# SERPINB10 (Serpin B10), Felis catus

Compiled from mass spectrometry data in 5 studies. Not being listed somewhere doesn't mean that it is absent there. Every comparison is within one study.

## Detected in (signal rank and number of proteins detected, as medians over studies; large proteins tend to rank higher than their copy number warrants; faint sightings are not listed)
* blood serum — #180 of 1600 (1 study)
* connective tissue — #440 of 1800 (1 study)
* renal cortex — #1000 of 2600 (1 study)
* renal medulla — #1000 of 2400 (1 study)
* brain — #820 of 1300 (1 study)
* oocytes — #1600 of 3200 (1 study)